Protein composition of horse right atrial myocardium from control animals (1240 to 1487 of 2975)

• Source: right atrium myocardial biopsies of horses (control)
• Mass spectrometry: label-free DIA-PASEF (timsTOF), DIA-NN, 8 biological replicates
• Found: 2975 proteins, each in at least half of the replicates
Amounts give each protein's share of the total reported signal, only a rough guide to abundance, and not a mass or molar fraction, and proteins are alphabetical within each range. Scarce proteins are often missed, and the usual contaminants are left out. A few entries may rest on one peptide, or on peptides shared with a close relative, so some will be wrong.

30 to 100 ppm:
• Ig-like domain-containing protein (A0A3Q2H306)
• Ig-like domain-containing protein (A0A3Q2I2H1)
• IF rod domain-containing protein (A0A3Q2I854)
• RNA-directed DNA polymerase (A0A9L0QWQ1)
• Uncharacterized protein (A0A9L0RAX0)
• AHNAK nucleoprotein 2 (A0A9L0S2L4)
• Isoform of A0A3Q2I445, ATP binding cassette subfamily E member 1 (ABCE1)
• Isoform of A0A3Q2KRV3, ABI family member 3 binding protein (ABI3BP)
• Isoform of A0A9L0RJ38, Acyl-CoA thioesterase 11 (ACOT11)
• Acyl-CoA thioesterase 9 (ACOT9)
• Isoform of F6ZMZ5, Actin like 6A (ACTL6A)
• Adenosine deaminase like (ADAL)
• Isoform of A0A9L0SAW2, Aminoacyl tRNA synthetase complex interacting multifunctional protein 1 (AIMP1)
• Isoform of A0A3Q2LTD9, Adenylate kinase 4, mitochondrial (AK4)
• Isoform of A0A9L0SS01, Aldehyde dehydrogenase 1 family member A3 (ALDH1A3)
• Isoform of A0A9L0SHJ3, Annexin A11 (ANXA11)
• Isoform of A0A3Q2LQ45, AP complex subunit beta (AP2B1)
• Apurinic/apyrimidinic endodeoxyribonuclease 1 (APEX1)
• Methylthioribulose-1-phosphate dehydratase (APIP)
• Apolipoprotein C-III (APOC3)
• Isoform of F6RIG2, ADP ribosylation factor like GTPase 8B (ARL8B)
• Vacuolar proton pump subunit B (ATP6V1B2)
• BolA family member 1 (BOLA1)
• Biotinidase (BTD)
• Isoform of F7BUV8, Complement C1q B chain (C1QB)
• Complement C8 alpha chain (C8A)
• Complement component C9 (C9)
• Isoform of A0A3Q2I686, Caldesmon 1 (CALD1)
• Isoform of A0A5F5PR53, Capping actin protein of muscle Z-line subunit beta (CAPZB)
• Caveolin-2 (CAV2)
• Caveolae associated protein 3 (CAVIN3)
• Isoform of F6V3D5, Chaperonin containing TCP1 subunit 3 (CCT3)
• Isoform of A0A3Q2H3X2, CD109 molecule (CD109)
• CD34 molecule (CD34)
• Isoform of F6TH29, CD93 molecule (CD93)
• Cyclin dependent kinase inhibitor 2C (CDKN2C)
• Isoform of F6S808, Uncharacterized protein (CFAP47)
• Coiled-coil-helix-coiled-coil-helix domain containing 10 (CHCHD10)
• Isoform of A0A9L0RFS0, Chitinase domain containing 1 (CHID1)
• Charged multivesicular body protein 1A (CHMP1A)
• Clusterin (CLU)
• CCHC-type zinc finger nucleic acid binding protein (CNBP)
• Isoform of A0A9L0TSQ5, Calponin (CNN3)
• Isoform of A0A9L0TSI8, Cytochrome c oxidase assembly factor 7 (COA7)
• Coenzyme A synthase (COASY)
• Isoform of A0A9L0SGD3, Collagen type VI alpha 6 chain (COL6A6)
• COP9 signalosome subunit 2 (COPS2)
• Isoform of A0A9L0STP2, Calcineurin like phosphoesterase domain containing 1 (CPPED1)
• Isoform of F6S972, carnitine O-palmitoyltransferase (CPT1B)
• Isoform of A0A9L0TK79, Exportin-2 (CSE1L)
• Isoform of F6QJ78, Carboxypeptidase (CTSA)
• Isoform of F6WKM3, Cortactin (CTTN)
• Isoform of A0A5F5Q1S8, Cullin 3 (CUL3)
• Isoform of A0A9L0SKQ3, Cytochrome b5 reductase 3 (CYB5R3)
• Isoform of F6VE09, DAZ associated protein 1 (DAZAP1)
• Dihydrolipoamide acetyltransferase component of pyruvate dehydrogenase complex (DBT)
• ATP-dependent RNA helicase (DDX1)
• Dehydrogenase/reductase SDR family member 4 (DHRS4)
• DnaJ heat shock protein family (Hsp40) member A2 (DNAJA2)
• Isoform of A0A5F5PQI1, Double C2 domain gamma (DOC2G)
• Isoform of A0A9L0T132, D-aminoacyl-tRNA deacylase (DTD1)
• Uncharacterized protein (DYNLL1)
• Isoform of A0A9L0RG11, Eukaryotic translation elongation factor 1 epsilon 1 (EEF1E1)
• Isoform of A0A9L0RW84, EH domain containing 4 (EHD4)
• Eukaryotic translation initiation factor 2 subunit alpha (EIF2S1)
• Eukaryotic translation initiation factor 3 subunit C (EIF3C)
• Ectonucleotide pyrophosphatase/phosphodiesterase 1 (ENPP1)
• Isoform of A0A3Q2LMX0, Erythrocyte membrane protein band 4.1 like 2 (EPB41L2)
• Isoform of F6QBJ2, Ependymin related 1 (EPDR1)
• Isoform of A0A3Q2GX72, MHC class I antigen 3.7 (EQMCE1)
• Isoform of A0A9L0RX93, Exophilin 5 (EXPH5)
• Coagulation factor XIII A chain (F13A1)
• Isoform of A0A3Q2HSL9, phenylalanine--tRNA ligase (FARS2)
• Isoform of A0A9L0S7S8, FERM domain containing kindlin 2 (FERMT2)
• Isoform of A0A3Q2KXN6, FGGY carbohydrate kinase domain containing (FGGY)
• Isoform of A0A9L0STL1, Bis(5'-adenosyl)-triphosphatase (FHIT)
• Isoform of A0A9L0S4Z5, FAD dependent oxidoreductase domain containing 1 (FOXRED1)
• Fucose mutarotase (FUOM)
• Isoform of A0A9L0SJ29, FUS RNA binding protein (FUS)
• Isoform of A0A9L0SBB2, Galactose mutarotase (GALM)
• Isoform of A0A9L0SEX3, Galactose-1-phosphate uridylyltransferase (GALT)
• Glucosylceramidase beta 3 (GBA3)
• Sulfhydryl oxidase (GFER)
• Isoform of A0A9L0SRQ5, glutamine--fructose-6-phosphate transaminase (isomerizing) (GFPT1)
• glutaminase (GLS2)
• mannose-1-phosphate guanylyltransferase (GMPPB)
• Isoform of A0A9L0S3X9, Guanine monophosphate synthase (GMPS)
• Isoform of A0A3Q2LGA4, G protein subunit alpha o1 (GNAO1)
• GNAS complex locus (GNAS)
• Isoform of F6WQ61, G protein subunit beta 2 (GNB2)
• Isoform of F6PQG5, G protein pathway suppressor 1 (GPS1)
• Growth factor receptor bound protein 2 (GRB2)
• Isoform of F6YQT2, G-rich RNA sequence binding factor 1 (GRSF1)
• Glutathione synthetase (GSS)
• Histone H2A (H2AC10)
• Heme binding protein 1 (HEBP1)
• Isoform of A0A3Q2H2I1, hydroxymethylbilane synthase (HMBS)
• Isoform of F6SNV2, Heterogeneous nuclear ribonucleoprotein C (HNRNPC)
• Isoform of F6X440, Heteroous nuclear ribonucleoprotein U like 1 (HNRNPUL1)
• Isoform of F7AFV9, Homer scaffold protein 1 (HOMER1)
• Isoform of F6Q1Z1, HCLS1 binding protein 3 (HS1BP3)
• Isoform of A0A3Q2L8I3, Hydroxysteroid 17-beta dehydrogenase 4 (HSD17B4)
• Hypoxia up-regulated 1 (HYOU1)
• isoleucine--tRNA ligase (IARS1)
• Insulin like growth factor binding protein acid labile subunit (IGFALS)
• Isoform of A0A9L0S862, Indolethylamine N-methyltransferase (INMT)
• Integrin subunit alpha 7 (ITGA7)
• Potassium channel tetramerization domain containing 12 (KCTD12)
• IF rod domain-containing protein (KRT10B)
• Isoform of F7BP93, IF rod domain-containing protein (KRT2)
• Isoform of F6X680, Kinectin 1 (KTN1)
• Isoform of A0A3Q2GWY0, Lysosomal associated membrane protein 2 (LAMP2)
• Leucine carboxyl methyltransferase 1 (LCMT1)
• Isoform of A0A9L0SLH9, Lipocalin 2 (LCN2)
• LIM and cysteine rich domains 1 (LMCD1)
• Lipocalin/cytosolic fatty-acid binding domain-containing protein (LOC100050034)
• Isoform of F7BRM1, Microtubule associated protein 1 light chain 3 beta (LOC100060547)
• Isoform of A0A3Q2GWW8, Carbonyl reductase (NADPH) (LOC100061454)
• EF-hand domain-containing protein (LOC100061598)
• UPAR/Ly6 domain-containing protein (LOC100069985)
• NADP-dependent oxidoreductase domain-containing protein (LOC100070591)
• Isoform of F6PMY4, LDL receptor related protein 1 (LRP1)
• Isoform of A0A9L0TG65, Leucine rich repeat containing 20 (LRRC20)
• U6 snRNA-associated Sm-like protein LSm2 (LSM2)
• U6 snRNA-associated Sm-like protein LSm8 (LSM8)
• Isoform of A0A9L0SZA4, Uncharacterized protein (LXN)
• Isoform of A0A9L0TQK4, Lysophospholipase 2 (LYPLA2)
• Isoform of A0A9L0SDN4, Leucine zipper and CTNNBIP1 domain containing (LZIC)
• Mago homolog, exon junction complex subunit (MAGOH)
• Alpha-mannosidase (MAN2B1)
• Isoform of F6U999, Mesencephalic astrocyte derived neurotrophic factor (MANF)
• Amine oxidase [flavin-containing] A (MAOA)
• Isoform of A0A9L0SYZ1, Amine oxidase (MAOB)
• Isoform of A0A3Q2I5K2, Myristoylated alanine rich protein kinase C substrate (MARCKS)
• Isoform of A0A5F5PHL4, S-adenosylmethionine synthase (MAT2A)
• Isoform of F6U7Z6, Muscleblind like splicing regulator 2 (MBNL2)
• Isoform of A0A3Q2LDB5, Maltase-glucoamylase (MGAM)
• Isoform of A0A9L0TN00, Monoglyceride lipase (MGLL)
• Mitochondrial pyruvate carrier (MPC1)
• Mitochondrial ribosomal protein L21 (MRPL21)
• Isoform of F6ZJX8, Mitochondrial ribosomal protein S18B (MRPS18B)
• Isoform of A0A3Q2HJP7, Musashi RNA binding protein 2 (MSI2)
• Isoform of A0A9L0SNN1, Mitochondrial carrier 2 (MTCH2)
• Mitochondrial tRNA translation optimization 1 (MTO1)
• Isoform of F6W6G5, Myosin heavy chain 11 (MYH11)
• Isoform of A0A3Q2HCS5, Myosin light chain 2 (MYL2)
• Isoform of F6VM75, N-terminal amino-acid N(alpha)-acetyltransferase NatA (NAA10)
• Isoform of A0A3Q2HGK0, N-acetyl-D-glucosamine kinase (NAGK)
• Nicotinamide phosphoribosyltransferase (NAMPT)
• Isoform of F6X3K0, Nucleolin (NCL)
• Isoform of A0A9L0T7H8, NADH dehydrogenase [ubiquinone] 1 alpha subcomplex subunit 3 (NDUFA3)
• NADH:ubiquinone oxidoreductase subunit B11 (NDUFB11)
• Isoform of A0A9L0RCA9, Uncharacterized protein (NIPSNAP3A)
• Isoform of A0A3Q2HJ75, 5'-nucleotidase, cytosolic II (NT5C2)
• Protein N-terminal glutamine amidohydrolase (NTAQ1)
• Isoform of F6XBX0, Nudix hydrolase 14 (NUDT14)
• OCIA domain containing 1 (OCIAD1)
• Isoform of F7BV78, Osteoclast stimulating factor 1 (OSTF1)
• Protein kinase C and casein kinase substrate in neurons 3 (PACSIN3)
• Isoform of A0A9L0T9K8, 4a-hydroxytetrahydrobiopterin dehydratase (PCBD2)
• Isoform of A0A5F5PGC1, Phosphodiesterase (PDE1C)
• PDZ and LIM domain 3 (PDLIM3)
• Pyridoxal kinase (PDXK)
• Isoform of A0A9L0RZS5, Phosphoglucomutase 2 like 1 (PGM2L1)
• Phosphorylase kinase catalytic subunit gamma 1 (PHKG1)
• Isoform of F6ZIT3, 5-phosphohydroxy-L-lysine phospho-lyase (PHYKPL)
• Isoform of A0A3Q2IDW2, Pirin (PIR)
• Phospholipase D family member 3 (PLD3)
• Isoform of F6QFQ3, Plexin domain containing 2 (PLXDC2)
• Isoform of A0A9L0T9S0, Pyridoxamine 5'-phosphate oxidase (PNPO)
• DNA polymerase delta interacting protein 2 (POLDIP2)
• Isoform of A0A9L0RS18, Amidophosphoribosyltransferase (PPAT)
• Isoform of F6YTQ2, Peptidyl-prolyl cis-trans isomerase (PPIH)
• Isoform of F6ZB40, Peptidylprolyl isomerase like 1 (PPIL1)
• Isoform of F7DK11, Periplakin (PPL)
• protein-serine/threonine phosphatase (PPM1B)
• Protein phosphatase, Mg2+/Mn2+ dependent 1F (PPM1F)
• Palmitoyl-protein thioesterase 1 (PPT1)
• Isoform of A0A9L0RF40, 5'-AMP-activated protein kinase catalytic subunit alpha-2 (PRKAA2)
• Isoform of A0A5F5PZL5, Protein C, inactivator of coagulation factors Va and VIIIa (PROC)
• Isoform of F7C9D8, Proteasome 26S subunit, non-ATPase 7 (PSMD7)
• 26S proteasome non-ATPase regulatory subunit 8 (PSMD8)
• Isoform of A0A9L0SQJ4, Proteasome activator subunit 1 (PSME1)
• Proteasome activator subunit 4 (PSME4)
• Prostaglandin reductase 3 (PTGR3)
• Pentraxin family member (PTX3)
• Glycogen phosphorylase L (PYGL)
• Queuosine 5'-phosphate N-glycosylase/hydrolase (QNG1)
• Queuine tRNA-ribosyltransferase catalytic subunit 1 (QTRT1)
• Isoform of A0A9L0T9H4, RAB2A, member RAS onco family (RAB2A)
• RAB3A, member RAS onco family (RAB3A)
• Isoform of A0A9L0SM62, RAB7A, member RAS onco family (RAB7A)
• Rab geranylgeranyltransferase subunit beta (RABGGTB)
• Isoform of A0A5F5PUZ1, Radixin (RDX)
• Ribulose-phosphate 3-epimerase (RPE)
• Isoform of A0A9L0SFL2, ribose-5-phosphate isomerase (RPIA)
• Ribosomal protein L15 (RPL15)
• Isoform of F6YC23, Large ribosomal subunit protein eL31 (RPL31)
• 60S ribosomal protein L36 (RPL36)
• Ribosomal protein L5 (RPL5)
• Small ribosomal subunit protein uS17 (RPS11)
• Ribosomal protein S14 (RPS14)
• Isoform of F6Q4A3, Uncharacterized protein (RPS16)
• Isoform of F6Y739, Small ribosomal subunit protein uS5 (RPS2)
• Ribosomal protein S23 (RPS23)
• Small ribosomal subunit protein uS3 (RPS3)
• Small ribosomal subunit protein eS1 (RPS3A)
• RAS related (RRAS)
• Isoform of F7BTC6, RNA 3'-terminal phosphate cyclase (RTCA)
• Isoform of A0A9L0SDJ3, Reticulon (RTN3)
• RNA transcription, translation and transport factor (RTRAF)
• Uncharacterized protein (S100A9)
• Isoform of F6WBL7, SAMM50 sorting and assembly machinery component (SAMM50)
• Ribosome maturation protein SBDS (SBDS)
• Sterol carrier protein 2 (SCP2)
• Isoform of F7ACF3, Carboxypeptidase (SCPEP1)
• Isoform of F7DIB3, SEC14 like lipid binding 2 (SEC14L2)
• Serpin family A member 7 (SERPINA7)
• Isoform of A0A9L0RNE7, SH3 domain containing GRB2 like, endophilin B2 (SH3GLB2)
• Isoform of A0A9L0TGS9, Serine hydroxymethyltransferase (SHMT1)
• Isoform of A0A9L0T8K6, SKI8 subunit of superkiller complex (SKIC8)
• Isoform of A0A3Q2GY22, Smoothelin (SMTN)
• Isoform of A0A9L0RRE9, Small nuclear ribonucleoprotein-associated protein (SNRPB)
• Small nuclear ribonucleoprotein Sm D1 (SNRPD1)
• Signal peptidase complex subunit 2 (SPCS2)
• Isoform of H9GZU4, Transport and golgi organization 2 homolog (TANGO2)
• Isoform of F6RDC5, TBC1 domain family member 31 (TBC1D31)
• Isoform of A0A9L0RU95, Tubulin folding cofactor E (TBCE)
• T-complex protein 1 subunit alpha (TCP1)
• Tyrosine 3-monooxygenase (TH)
• Threonine aldolase 1 (THA1)
• Mitochondrial import inner membrane translocase subunit (TIMM8B)
• Isoform of A0A3Q2HI47, Tight junction protein 1 (TJP1)
• Isoform of F7DIC6, Thymidine kinase 2 (TK2)
• Isoform of A0A9L0RXC6, Thioredoxin related transmembrane protein 3 (TMX3)
• Isoform of A0A3Q2H7S4, Tensin 1 (TNS1)
• Translin associated factor X (TSNAX)
• Tubulin beta chain (TUBB6)
• ubiquitinyl hydrolase 1 (USP9X)
• Vesicle amine transport 1 like (VAT1L)
• Isoform of A0A9L0TPG2, Uncharacterized protein (VPS26A)
• Isoform of F6T4D2, WD repeat domain 73 (WDR73)
• Isoform of A0A3Q2LR63, X-prolyl aminopeptidase 3 (XPNPEP3)
• Isoform of F6S9J8, Tyrosyl-tRNA synthetase 1 (YARS1)
• Y-box binding protein 3 (YBX3)
• Tyrosine 3-monooxygenase/tryptophan 5-monooxygenase activation protein beta (YWHAB)
• Isoform of F7ASH2, Zinc finger FYVE domain-containing protein 26 (ZFYVE26)
• Isoform of F7AQ99, ZPR1 zinc finger (ZPR1)